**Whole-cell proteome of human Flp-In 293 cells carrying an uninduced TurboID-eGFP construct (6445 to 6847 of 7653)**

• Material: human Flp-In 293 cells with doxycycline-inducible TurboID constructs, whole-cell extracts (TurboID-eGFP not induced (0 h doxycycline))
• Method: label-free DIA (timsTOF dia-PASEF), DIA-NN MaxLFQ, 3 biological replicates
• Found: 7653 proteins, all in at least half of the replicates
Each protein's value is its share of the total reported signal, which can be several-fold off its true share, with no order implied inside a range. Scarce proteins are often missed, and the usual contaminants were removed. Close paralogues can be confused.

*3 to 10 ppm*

| gene | protein id | description |
| --- | --- | --- |
| ABCB10 | Q9NRK6 | ATP-binding cassette sub-family B member 10, mitochondrial |
| ABCD1 | P33897 | ATP-binding cassette sub-family D member 1 |
| ABHD16A | O95870 | Phosphatidylserine lipase ABHD16A |
| ABITRAM | Q9NX38 | Protein Abitram |
| ABL1 | P00519 | Tyrosine-protein kinase ABL1 |
| ACSM3 | Q53FZ2 | Acyl-coenzyme A synthetase ACSM3, mitochondrial |
| ACTG1 | P63261 | Actin, cytoplasmic 2 |
| ADAM17 | P78536 | Disintegrin and metalloproteinase domain-containing protein 17 |
| ADGRL1 | O94910 | Adhesion G protein-coupled receptor L1 |
| ADNP2 | Q6IQ32 | Activity-dependent neuroprotector homeobox protein 2 |
| AFAP1 | Q8N556 | Actin filament-associated protein 1 |
| AFF1 | P51825 | AF4/FMR2 family member 1 |
| AFG1L | Q8WV93 | AFG1-like ATPase |
| AGGF1 | Q8N302 | Angiogenic factor with G patch and FHA domains 1 |
| AGPAT2 | O15120 | 1-acyl-sn-glycerol-3-phosphate acyltransferase beta |
| ALG11 | Q2TAA5 | GDP-Man:Man(3)GlcNAc(2)-PP-Dol alpha-1,2-mannosyltransferase |
| ALKBH8 | Q96BT7 | tRNA (carboxymethyluridine(34)-5-O)-methyltransferase ALKBH8 |
| ALMS1 | Q8TCU4 | Centrosome-associated protein ALMS1 |
| ALS2 | Q96Q42 | Alsin |
| AMMECR1L | Q6DCA0 | AMMECR1-like protein |
| ANKIB1 | Q9P2G1 | Ankyrin repeat and IBR domain-containing protein 1 |
| ANKRD10 | Q9NXR5 | Ankyrin repeat domain-containing protein 10 |
| ANKRD49 | Q8WVL7 | Ankyrin repeat domain-containing protein 49 |
| AP5B1 | Q2VPB7 | AP-5 complex subunit beta-1 |
| AP5M1 | Q9H0R1 | AP-5 complex subunit mu-1 |
| APOOL | Q6UXV4 | MICOS complex subunit MIC27 |
| ARHGAP22 | Q7Z5H3 | Rho GTPase-activating protein 22 |
| ARHGAP8 | P85298 | Rho GTPase-activating protein 8 |
| ARL13B | Q3SXY8 | ADP-ribosylation factor-like protein 13B |
| ARVCF | O00192 | Splicing regulator ARVCF |
| ASNSD1 | Q9NWL6 | Asparagine synthetase domain-containing protein 1 |
| ASXL2 | Q76L83 | Putative Polycomb group protein ASXL2 |
| ATAD5 | Q96QE3 | ATPase family AAA domain-containing protein 5 |
| ATL3 | Q6DD88 | Atlastin-3 |
| ATP2B3 | Q16720 | Plasma membrane calcium-transporting ATPase 3 |
| ATXN1L | P0C7T5 | Ataxin-1-like |
| AZI2 | Q9H6S1 | 5-azacytidine-induced protein 2 |
| BAHCC1 | Q9P281 | BAH and coiled-coil domain-containing protein 1 |
| BARD1 | Q99728 | BRCA1-associated RING domain protein 1 |
| BBS2 | Q9BXC9 | BBSome complex member BBS2 |
| BCDIN3D | Q7Z5W3 | RNA 5'-monophosphate methyltransferase |
| BCL7B | Q9BQE9 | B-cell CLL/lymphoma 7 protein family member B |
| BCORL1 | Q5H9F3 | BCL-6 corepressor-like protein 1 |
| BLZF1 | Q9H2G9 | Golgin-45 |
| BNIP2 | Q12982 | BCL2/adenovirus E1B 19 kDa protein-interacting protein 2 |
| BRD9 | Q9H8M2 | Bromodomain-containing protein 9 |
| BRWD3 | Q6RI45 | Bromodomain and WD repeat-containing protein 3 |
| BTBD9 | Q96Q07 | BTB/POZ domain-containing protein 9 |
| BTG1 | P62324 | Protein BTG1 |
| C18orf32 | Q8TCD1 | UPF0729 protein C18orf32 |
| C1GALT1C1 | Q96EU7 | C1GALT1-specific chaperone 1 |
| C3orf38 | Q5JPI3 | Uncharacterized protein C3orf38 |
| C9orf50 | Q5SZB4 | Uncharacterized protein C9orf50 |
| CADM4 | Q8NFZ8 | Cell adhesion molecule 4 |
| CAPN15 | O75808 | Calpain-15 |
| CBLB | Q13191 | E3 ubiquitin-protein ligase CBL-B |
| CCDC186 | Q7Z3E2 | Coiled-coil domain-containing protein 186 |
| CCDC28B | Q9BUN5 | Coiled-coil domain-containing protein 28B |
| CCDC32 | Q9BV29 | Coiled-coil domain-containing protein 32 |
| CCDC51 | Q96ER9 | Mitochondrial potassium channel |
| CCN2 | P29279 | CCN family member 2 |
| CCND1 | P24385 | G1/S-specific cyclin-D1 |
| CD99L2 | Q8TCZ2 | CD99 antigen-like protein 2 |
| CDAN1 | Q8IWY9 | Codanin-1 |
| CECR2 | Q9BXF3 | Chromatin remodeling regulator CECR2 |
| CEP152 | O94986 | Centrosomal protein of 152 kDa |
| CEP63 | Q96MT8 | Centrosomal protein of 63 kDa |
| CEP83 | Q9Y592 | Centrosomal protein of 83 kDa |
| CERCAM | Q5T4B2 | Inactive glycosyltransferase 25 family member 3 |
| CHCHD6 | Q9BRQ6 | MICOS complex subunit MIC25 |
| CHDH | Q8NE62 | Choline dehydrogenase, mitochondrial |
| CMTR2 | Q8IYT2 | Cap-specific mRNA (nucleoside-2'-O-)-methyltransferase 2 |
| CNOT6 | Q9ULM6 | CCR4-NOT transcription complex subunit 6 |
| COMTD1 | Q86VU5 | Catechol O-methyltransferase domain-containing protein 1 |
| CORO2B | Q9UQ03 | Coronin-2B |
| COX15 | Q7KZN9 | Heme A synthase COX15 |
| CRACD | Q6ZU35 | Capping protein-inhibiting regulator of actin dynamics |
| CRAMP1 | Q96RY5 | Protein cramped-like |
| CRAT | P43155 | Carnitine O-acetyltransferase |
| CSNK1G2 | P78368 | Casein kinase I isoform gamma-2 |
| CTCF | P49711 | Transcriptional repressor CTCF |
| CTDSP1 | Q9GZU7 | Carboxy-terminal domain RNA polymerase II polypeptide A small phosphatase 1 |
| CTSV | O60911 | Cathepsin L2 |
| CTTNBP2 | Q8WZ74 | Cortactin-binding protein 2 |
| CUEDC1 | Q9NWM3 | CUE domain-containing protein 1 |
| DAP | P51397 | Death-associated protein 1 |
| DCAF10 | Q5QP82 | DDB1- and CUL4-associated factor 10 |
| DCAF12 | Q5T6F0 | DDB1- and CUL4-associated factor 12 |
| DGKA | P23743 | Diacylglycerol kinase alpha |
| DGKE | P52429 | Diacylglycerol kinase epsilon |
| DIP2A | Q14689 | Disco-interacting protein 2 homolog A |
| DIPK1B | Q5VUD6 | Divergent protein kinase domain 1B |
| DIPK2A | Q8NDZ4 | Divergent protein kinase domain 2A |
| DLGAP4 | Q9Y2H0 | Disks large-associated protein 4 |
| DMWD | Q09019 | Dystrophia myotonica WD repeat-containing protein |
| DNAJC1 | Q96KC8 | DnaJ homolog subfamily C member 1 |
| DSC2 | Q02487 | Desmocollin-2 |
| EDARADD | Q8WWZ3 | Ectodysplasin-A receptor-associated adapter protein |
| EEF1AKMT1 | Q8WVE0 | EEF1A lysine methyltransferase 1 |
| ELOVL1 | Q9BW60 | Very long chain fatty acid elongase 1 |
| ENTPD7 | Q9NQZ7 | Ectonucleoside triphosphate diphosphohydrolase 7 |
| EPB41L1 | Q9H4G0 | Band 4.1-like protein 1 |
| EPHB2 | P29323 | Ephrin type-B receptor 2 |
| ERMP1 | Q7Z2K6 | Endoplasmic reticulum metallopeptidase 1 |
| ESRRA | P11474 | Steroid hormone receptor ERR1 |
| EXT2 | Q93063 | Exostosin-2 |
| EYA4 | O95677 | Protein phosphatase EYA4 |
| FAM118A | Q9NWS6 | Protein FAM118A |
| FAM241A | Q8N8J7 | Uncharacterized protein FAM241A |
| FAM241B | Q96D05 | Protein FAM241B |
| FANCA | O15360 | Fanconi anemia group A protein |
| FANCL | Q9NW38 | E3 ubiquitin-protein ligase FANCL |
| FASTKD1 | Q53R41 | FAST kinase domain-containing protein 1, mitochondrial |
| FBLN1 | P23142 | Fibulin-1 |
| FBXL3 | Q9UKT7 | F-box/LRR-repeat protein 3 |
| FBXO45 | P0C2W1 | F-box/SPRY domain-containing protein 1 |
| FBXO5 | Q9UKT4 | F-box only protein 5 |
| FCSK | Q8N0W3 | L-fucose kinase |
| FER | P16591 | Tyrosine-protein kinase Fer |
| FHIP2B | Q86V87 | FHF complex subunit HOOK-interacting protein 2B |
| FIG4 | Q92562 | Polyphosphoinositide phosphatase |
| FLT1 | P17948 | Vascular endothelial growth factor receptor 1 |
| FMN2 | Q9NZ56 | Formin-2 |
| FMNL3 | Q8IVF7 | Formin-like protein 3 |
| FOXJ3 | Q9UPW0 | Forkhead box protein J3 |
| FXN | Q16595 | Frataxin, mitochondrial |
| GALNT14 | Q96FL9 | Polypeptide N-acetylgalactosaminyltransferase 14 |
| GBA2 | Q9HCG7 | Non-lysosomal glucosylceramidase |
| GDE1 | Q9NZC3 | Glycerophosphodiester phosphodiesterase 1 |
| GHDC | Q8N2G8 | GH3 domain-containing protein |
| GK5 | Q6ZS86 | Glycerol kinase 5 |
| GLI2 | P10070 | Zinc finger protein GLI2 |
| GLI3 | P10071 | Transcriptional activator GLI3 |
| GNPTAB | Q3T906 | N-acetylglucosamine-1-phosphotransferase subunits alpha/beta |
| GORAB | Q5T7V8 | RAB6-interacting golgin |
| GPATCH2 | Q9NW75 | G patch domain-containing protein 2 |
| GPBP1L1 | Q9HC44 | Vasculin-like protein 1 |
| GPR180 | Q86V85 | Integral membrane protein GPR180 |
| GTF2H2C | Q6P1K8 | General transcription factor IIH subunit 2-like protein |
| GTPBP6 | O43824 | Putative GTP-binding protein 6 |
| HDAC4 | P56524 | Histone deacetylase 4 |
| HES1 | Q14469 | Transcription factor HES-1 |
| HGFAC | Q04756 | Hepatocyte growth factor activator serine protease |
| HID1 | Q8IV36 | Protein HID1 |
| HJURP | Q8NCD3 | Holliday junction recognition protein |
| HLA-B | P01889 | HLA class I histocompatibility antigen, B alpha chain |
| HNMT | P50135 | Histamine N-methyltransferase |
| HOMEZ | Q8IX15 | Homeobox and leucine zipper protein Homez |
| HOXA9 | P31269 | Homeobox protein Hox-A9 |
| HOXC11 | O43248 | Homeobox protein Hox-C11 |
| ID1 | P41134 | DNA-binding protein inhibitor ID-1 |
| IFRD1 | O00458 | Interferon-related developmental regulator 1 |
| IFT80 | Q9P2H3 | Intraflagellar transport protein 80 homolog |
| ING1 | Q9UK53 | Inhibitor of growth protein 1 |
| ING2 | Q9H160 | Inhibitor of growth protein 2 |
| INO80 | Q9ULG1 | Chromatin-remodeling ATPase INO80 |
| INPP5A | Q14642 | Inositol polyphosphate-5-phosphatase A |
| INTS15 | Q96N11 | Integrator complex subunit 15 |
| IP6K1 | Q92551 | Inositol hexakisphosphate kinase 1 |
| IPPK | Q9H8X2 | Inositol-pentakisphosphate 2-kinase |
| ITFG2 | Q969R8 | KICSTOR complex protein ITFG2 |
| ITGB5 | P18084 | Integrin beta-5 |
| ITPKB | P27987 | Inositol-trisphosphate 3-kinase B |
| ITPR1 | Q14643 | Inositol 1,4,5-trisphosphate-gated calcium channel ITPR1 |
| JOSD1 | Q15040 | Josephin-1 |
| JUND | P17535 | Transcription factor JunD |
| KANSL3 | Q9P2N6 | KAT8 regulatory NSL complex subunit 3 |
| KAZN | Q674X7 | Kazrin |
| KCTD10 | Q9H3F6 | BTB/POZ domain-containing adapter for CUL3-mediated RhoA degradation protein 3 |
| KCTD17 | Q8N5Z5 | BTB/POZ domain-containing protein KCTD17 |
| KCTD18 | Q6PI47 | BTB/POZ domain-containing protein KCTD18 |
| KCTD20 | Q7Z5Y7 | BTB/POZ domain-containing protein KCTD20 |
| KDM4B | O94953 | Lysine-specific demethylase 4B |
| KLHL12 | Q53G59 | Kelch-like protein 12 |
| KLHL13 | Q9P2N7 | Kelch-like protein 13 |
| KLHL21 | Q9UJP4 | Kelch-like protein 21 |
| KMT5A | Q9NQR1 | N-lysine methyltransferase KMT5A |
| LARP6 | Q9BRS8 | La-related protein 6 |
| LCOR | Q96JN0 | Ligand-dependent corepressor |
| LIAT1 | Q6ZQX7 | Protein LIAT1 |
| LPGAT1 | Q92604 | Acyl-CoA:lysophosphatidylglycerol acyltransferase 1 |
| LPIN1 | Q14693 | Phosphatidate phosphatase LPIN1 |
| LRIG3 | Q6UXM1 | Leucine-rich repeats and immunoglobulin-like domains protein 3 |
| LRRC14 | Q15048 | Leucine-rich repeat-containing protein 14 |
| LRRC8C | Q8TDW0 | Volume-regulated anion channel subunit LRRC8C |
| LTO1 | Q8WV07 | Protein LTO1 homolog |
| MAF1 | Q9H063 | Repressor of RNA polymerase III transcription MAF1 homolog |
| MALSU1 | Q96EH3 | Mitochondrial assembly of ribosomal large subunit protein 1 |
| MANEAL | Q5VSG8 | Glycoprotein endo-alpha-1,2-mannosidase-like protein |
| MARVELD2 | Q8N4S9 | MARVEL domain-containing protein 2 |
| MAST3 | O60307 | Microtubule-associated serine/threonine-protein kinase 3 |
| MBOAT7 | Q96N66 | Membrane-bound acylglycerophosphatidylinositol O-acyltransferase MBOAT7 |
| MCL1 | Q07820 | Induced myeloid leukemia cell differentiation protein Mcl-1 |
| MDFIC | Q9P1T7 | MyoD family inhibitor domain-containing protein |
| MED13L | Q71F56 | Mediator of RNA polymerase II transcription subunit 13-like |
| MED19 | A0JLT2 | Mediator of RNA polymerase II transcription subunit 19 |
| MEIS2 | O14770 | Homeobox protein Meis2 |
| METTL6 | Q8TCB7 | tRNA N(3)-cytidine methyltransferase METTL6 |
| MFHAS1 | Q9Y4C4 | Malignant fibrous histiocytoma-amplified sequence 1 |
| MGAT5 | Q09328 | Alpha-1,6-mannosylglycoprotein 6-beta-N-acetylglucosaminyltransferase A |
| MGST3 | O14880 | Glutathione S-transferase 3, mitochondrial |
| MIA2 | Q96PC5 | Melanoma inhibitory activity protein 2 |
| MINK1 | Q8N4C8 | Misshapen-like kinase 1 |
| MLLT6 | P55198 | Protein AF-17 |
| MPC2 | O95563 | Mitochondrial pyruvate carrier 2 |
| MPHOSPH9 | Q99550 | M-phase phosphoprotein 9 |
| MT-ATP6 | P00846 | ATP synthase F(0) complex subunit a |
| MTARC2 | Q969Z3 | Mitochondrial amidoxime reducing component 2 |
| MTCL1 | Q9Y4B5 | Microtubule cross-linking factor 1 |
| MTIF3 | Q9H2K0 | Translation initiation factor IF-3, mitochondrial |
| MVB12B | Q9H7P6 | Multivesicular body subunit 12B |
| MYO5B | Q9ULV0 | Unconventional myosin-Vb |
| MYO5C | Q9NQX4 | Unconventional myosin-Vc |
| N4BP2L2 | Q92802 | NEDD4-binding protein 2-like 2 |
| NABP2 | Q9BQ15 | SOSS complex subunit B1 |
| NACC2 | Q96BF6 | Nucleus accumbens-associated protein 2 |
| NAT14 | Q8WUY8 | Probable N-acetyltransferase 14 |
| NCALD | P61601 | Neurocalcin-delta |
| NCEH1 | Q6PIU2 | Neutral cholesterol ester hydrolase 1 |
| NEBL | O76041 | Nebulette |
| NFATC3 | Q12968 | Nuclear factor of activated T-cells, cytoplasmic 3 |
| NFIC | P08651 | Nuclear factor 1 C-type |
| NFKBIE | O00221 | NF-kappa-B inhibitor epsilon |
| NGRN | Q9NPE2 | Neugrin |
| NPHP4 | O75161 | Nephrocystin-4 |
| NQO1 | P15559 | NAD(P)H dehydrogenase [quinone] 1 |
| NR2C1 | P13056 | Nuclear receptor subfamily 2 group C member 1 |
| NTAQ1 | Q96HA8 | Protein N-terminal glutamine amidohydrolase |
| OSCP1 | Q8WVF1 | Protein OSCP1 |
| OSGEPL1 | Q9H4B0 | tRNA N6-adenosine threonylcarbamoyltransferase, mitochondrial |
| OTUB2 | Q96DC9 | Ubiquitin thioesterase OTUB2 |
| OTUD3 | Q5T2D3 | OTU domain-containing protein 3 |
| OXA1L | Q15070 | Mitochondrial inner membrane protein OXA1L |
| OXSM | Q9NWU1 | 3-oxoacyl-[acyl-carrier-protein] synthase, mitochondrial |
| PABIR1 | Q96E09 | PPP2R1A-PPP2R2A-interacting phosphatase regulator 1 |
| PAFAH2 | Q99487 | Platelet-activating factor acetylhydrolase 2, cytoplasmic |
| PAG1 | Q9NWQ8 | Phosphoprotein associated with glycosphingolipid-enriched microdomains 1 |
| PANK3 | Q9H999 | Pantothenate kinase 3 |
| PARP9 | Q8IXQ6 | Protein mono-ADP-ribosyltransferase PARP9 |
| PBLD | P30039 | Phenazine biosynthesis-like domain-containing protein |
| PDF | Q9HBH1 | Peptide deformylase, mitochondrial |
| PDZD8 | Q8NEN9 | PDZ domain-containing protein 8 |
| PEX16 | Q9Y5Y5 | Peroxisomal membrane protein PEX16 |
| PHF21A | Q96BD5 | PHD finger protein 21A |
| PHLDB1 | Q86UU1 | Pleckstrin homology-like domain family B member 1 |
| PHLPP1 | O60346 | PH domain leucine-rich repeat-containing protein phosphatase 1 |
| PIGA | P37287 | Phosphatidylinositol N-acetylglucosaminyltransferase subunit A |
| PIK3CB | P42338 | Phosphatidylinositol 4,5-bisphosphate 3-kinase catalytic subunit beta isoform |
| PKN3 | Q6P5Z2 | Serine/threonine-protein kinase N3 |
| PLEKHA2 | Q9HB19 | Pleckstrin homology domain-containing family A member 2 |
| PLEKHH3 | Q7Z736 | Pleckstrin homology domain-containing family H member 3 |
| PNPLA8 | Q9NP80 | Calcium-independent phospholipase A2-gamma |
| POGK | Q9P215 | Pogo transposable element with KRAB domain |
| POLG2 | Q9UHN1 | DNA polymerase subunit gamma-2 |
| POLR1H | Q9P1U0 | DNA-directed RNA polymerase I subunit RPA12 |
| PPM1D | O15297 | Protein phosphatase 1D |
| PPM1H | Q9ULR3 | Protein phosphatase 1H |
| PPP1R12C | Q9BZL4 | Protein phosphatase 1 regulatory subunit 12C |
| PPP1R3D | O95685 | Protein phosphatase 1 regulatory subunit 3D |
| PPP2R3C | Q969Q6 | Serine/threonine-protein phosphatase 2A regulatory subunit B'' subunit gamma |
| PRADC1 | Q9BSG0 | Protease-associated domain-containing protein 1 |
| PRELID1 | Q9Y255 | PRELI domain-containing protein 1, mitochondrial |
| PSEN2 | P49810 | Presenilin-2 |
| PTDSS1 | P48651 | Phosphatidylserine synthase 1 |
| PTGR1 | Q14914 | Prostaglandin reductase 1 |
| R3HDM2 | Q9Y2K5 | R3H domain-containing protein 2 |
| RAB2B | Q8WUD1 | Ras-related protein Rab-2B |
| RAB3B | P20337 | Ras-related protein Rab-3B |
| RALB | P11234 | Ras-related protein Ral-B |
| RAPGEF1 | Q13905 | Rap guanine nucleotide exchange factor 1 |
| RASA2 | Q15283 | Ras GTPase-activating protein 2 |
| RASA3 | Q14644 | Ras GTPase-activating protein 3 |
| RASSF2 | P50749 | Ras association domain-containing protein 2 |
| RASSF5 | Q8WWW0 | Ras association domain-containing protein 5 |
| RASSF8 | Q8NHQ8 | Ras association domain-containing protein 8 |
| RBM20 | Q5T481 | RNA-binding protein 20 |
| RC3H1 | Q5TC82 | Roquin-1 |
| RC3H2 | Q9HBD1 | Roquin-2 |
| RECQL4 | O94761 | ATP-dependent DNA helicase Q4 |
| REV3L | O60673 | DNA polymerase zeta catalytic subunit |
| REXO1 | Q8N1G1 | RNA exonuclease 1 homolog |
| RHOBTB3 | O94955 | Rho-related BTB domain-containing protein 3 |
| RIGI | O95786 | Antiviral innate immune response receptor RIG-I |
| RNASEL | Q05823 | 2-5A-dependent ribonuclease |
| RNF10 | Q8N5U6 | E3 ubiquitin-protein ligase RNF10 |
| ROR1 | Q01973 | Inactive tyrosine-protein kinase transmembrane receptor ROR1 |
| RPL22L1 | Q6P5R6 | Ribosomal protein eL22-like |
| RPUSD4 | Q96CM3 | Pseudouridylate synthase RPUSD4, mitochondrial |
| RSAD1 | Q9HA92 | Radical S-adenosyl methionine domain-containing protein 1, mitochondrial |
| SAMD4A | Q9UPU9 | Protein Smaug homolog 1 |
| SCAI | Q8N9R8 | Protein SCAI |
| SCD5 | Q86SK9 | Stearoyl-CoA desaturase 5 |
| SCYL3 | Q8IZE3 | Protein-associating with the carboxyl-terminal domain of ezrin |
| SDC1 | P18827 | Syndecan-1 |
| SECISBP2 | Q96T21 | Selenocysteine insertion sequence-binding protein 2 |
| SEMA6A | Q9H2E6 | Semaphorin-6A |
| SEPSECS | Q9HD40 | O-phosphoseryl-tRNA(Sec) selenium transferase |
| SETD1B | Q9UPS6 | Histone-lysine N-methyltransferase SETD1B |
| SEZ6L2 | Q6UXD5 | Seizure 6-like protein 2 |
| SLC15A4 | Q8N697 | Solute carrier family 15 member 4 |
| SLC26A11 | Q86WA9 | Sodium-independent sulfate anion transporter |
| SLC33A1 | O00400 | Acetyl-coenzyme A transporter 1 |
| SLC35F6 | Q8N357 | Solute carrier family 35 member F6 |
| SMAD1 | Q15797 | Mothers against decapentaplegic homolog 1 |
| SMAD9 | O15198 | Mothers against decapentaplegic homolog 9 |
| SMIM8 | Q96KF7 | Small integral membrane protein 8 |
| SMPDL3B | Q92485 | Acid sphingomyelinase-like phosphodiesterase 3b |
| SMTN | P53814 | Smoothelin |
| SMYD4 | Q8IYR2 | Protein-lysine N-methyltransferase SMYD4 |
| SNAPC2 | Q13487 | snRNA-activating protein complex subunit 2 |
| SNAPC3 | Q92966 | snRNA-activating protein complex subunit 3 |
| SOX2 | P48431 | Transcription factor SOX-2 |
| SOX5 | P35711 | Transcription factor SOX-5 |
| SP2 | Q02086 | Transcription factor Sp2 |
| SPHK2 | Q9NRA0 | Sphingosine kinase 2 |
| SPPL2B | Q8TCT7 | Signal peptide peptidase-like 2B |
| SPRY2 | O43597 | Protein sprouty homolog 2 |
| SPRYD3 | Q8NCJ5 | SPRY domain-containing protein 3 |
| SPTY2D1 | Q68D10 | Protein SPT2 homolog |
| SQOR | Q9Y6N5 | Sulfide:quinone oxidoreductase, mitochondrial |
| SSBP3 | Q9BWW4 | Single-stranded DNA-binding protein 3 |
| STARD3 | Q14849 | StAR-related lipid transfer protein 3 |
| STIL | Q15468 | SCL-interrupting locus protein |
| STING1 | Q86WV6 | Stimulator of interferon genes protein |
| STK17B | O94768 | Serine/threonine-protein kinase 17B |
| STON2 | Q8WXE9 | Stonin-2 |
| STXBP5 | Q5T5C0 | Syntaxin-binding protein 5 |
| SULF2 | Q8IWU5 | Extracellular sulfatase Sulf-2 |
| SWSAP1 | Q6NVH7 | ATPase SWSAP1 |
| TBC1D10A | Q9BXI6 | TBC1 domain family member 10A |
| TCF3 | P15923 | Transcription factor E2-alpha |
| TDRKH | Q9Y2W6 | Tudor and KH domain-containing protein |
| TENT4A | Q5XG87 | Terminal nucleotidyltransferase 4A |
| TESC | Q96BS2 | Calcineurin B homologous protein 3 |
| TET2 | Q6N021 | Methylcytosine dioxygenase TET2 |
| TGFB1 | P01137 | Transforming growth factor beta-1 proprotein |
| TGFBR3 | Q03167 | Transforming growth factor beta receptor type 3 |
| TIFA | Q96CG3 | TRAF-interacting protein with FHA domain-containing protein A |
| TIMP3 | P35625 | Metalloproteinase inhibitor 3 |
| TINF2 | Q9BSI4 | TERF1-interacting nuclear factor 2 |
| TMEM132E | Q6IEE7 | Transmembrane protein 132E |
| TMEM14C | Q9P0S9 | Transmembrane protein 14C |
| TMEM181 | Q9P2C4 | Transmembrane protein 181 |
| TMEM248 | Q9NWD8 | Transmembrane protein 248 |
| TMEM259 | Q4ZIN3 | Membralin |
| TMEM63B | Q5T3F8 | Mechanosensitive cation channel TMEM63B |
| TMEM68 | Q96MH6 | DGAT1/2-independent enzyme synthesizing storage lipids |
| TMEM9 | Q9P0T7 | Proton-transporting V-type ATPase complex assembly regulator TMEM9 |
| TMT1B | Q6UX53 | Thiol S-methyltransferase TMT1B |
| TMX4 | Q9H1E5 | Thioredoxin-related transmembrane protein 4 |
| TNFRSF21 | O75509 | Tumor necrosis factor receptor superfamily member 21 |
| TNRC6C | Q9HCJ0 | Trinucleotide repeat-containing gene 6C protein |
| TPRN | Q4KMQ1 | Taperin |
| TRAF3 | Q13114 | TNF receptor-associated factor 3 |
| TRAF6 | Q9Y4K3 | TNF receptor-associated factor 6 |
| TRIM14 | Q14142 | Tripartite motif-containing protein 14 |
| TRIM23 | P36406 | E3 ubiquitin-protein ligase TRIM23 |
| TRIP10 | Q15642 | Cdc42-interacting protein 4 |
| TRMT10A | Q8TBZ6 | tRNA methyltransferase 10 homolog A |
| TROAP | Q12815 | Tastin |
| TSC22D2 | O75157 | TSC22 domain family protein 2 |
| TSTD2 | Q5T7W7 | Thiosulfate sulfurtransferase/rhodanese-like domain-containing protein 2 |
| TTC32 | Q5I0X7 | Tetratricopeptide repeat protein 32 |
| TTC39A | Q5SRH9 | Tetratricopeptide repeat protein 39A |
| TUBD1 | Q9UJT1 | Tubulin delta chain |
| TYK2 | P29597 | Non-receptor tyrosine-protein kinase TYK2 |
| UBE2F | Q969M7 | NEDD8-conjugating enzyme UBE2F |
| UPP1 | Q16831 | Uridine phosphorylase 1 |
| USP20 | Q9Y2K6 | Ubiquitin carboxyl-terminal hydrolase 20 |
| USP37 | Q86T82 | Ubiquitin carboxyl-terminal hydrolase 37 |
| USP4 | Q13107 | Ubiquitin carboxyl-terminal hydrolase 4 |
| VPS13B | Q7Z7G8 | Intermembrane lipid transfer protein VPS13B |
| VPS8 | Q8N3P4 | Vacuolar protein sorting-associated protein 8 homolog |
| WASHC2C | Q9Y4E1 | WASH complex subunit 2C |
| WDTC1 | Q8N5D0 | WD and tetratricopeptide repeats protein 1 |
| WHR1 | P49842 | Winged helix repair factor 1 |
| WWC2 | Q6AWC2 | Protein WWC2 |
| XPC | Q01831 | DNA repair protein complementing XP-C cells |
| XPR1 | Q9UBH6 | Solute carrier family 53 member 1 |
| YAE1 | Q9NRH1 | Protein YAE1 homolog |
| YY1AP1 | Q9H869 | YY1-associated protein 1 |
| YY2 | O15391 | Transcription factor YY2 |
| ZBTB1 | Q9Y2K1 | Zinc finger and BTB domain-containing protein 1 |
| ZBTB11 | O95625 | Zinc finger and BTB domain-containing protein 11 |
| ZBTB12 | Q9Y330 | Zinc finger and BTB domain-containing protein 12 |
| ZBTB9 | Q96C00 | Zinc finger and BTB domain-containing protein 9 |
| ZC2HC1A | Q96GY0 | Zinc finger C2HC domain-containing protein 1A |
| ZCCHC2 | Q9C0B9 | Zinc finger CCHC domain-containing protein 2 |
| ZEB2 | O60315 | Zinc finger E-box-binding homeobox 2 |
| ZFAND3 | Q9H8U3 | AN1-type zinc finger protein 3 |
| ZFHX4 | Q86UP3 | Zinc finger homeobox protein 4 |
| ZFYVE26 | Q68DK2 | Zinc finger FYVE domain-containing protein 26 |
| ZFYVE9 | O95405 | Zinc finger FYVE domain-containing protein 9 |
| ZNF185 | O15231 | Zinc finger protein 185 |
| ZNF579 | Q8NAF0 | Zinc finger protein 579 |
| ZNF618 | Q5T7W0 | Zinc finger protein 618 |
| ZNF644 | Q9H582 | Zinc finger protein 644 |
| ZNF691 | Q5VV52 | Zinc finger protein 691 |
| ZNF787 | Q6DD87 | Zinc finger protein 787 |
| ZNF829 | Q3KNS6 | Zinc finger protein 829 |
| ZNHIT1 | O43257 | Zinc finger HIT domain-containing protein 1 |
| ZSCAN21 | Q9Y5A6 | Zinc finger and SCAN domain-containing protein 21 |
| ZSWIM6 | Q9HCJ5 | Zinc finger SWIM domain-containing protein 6 |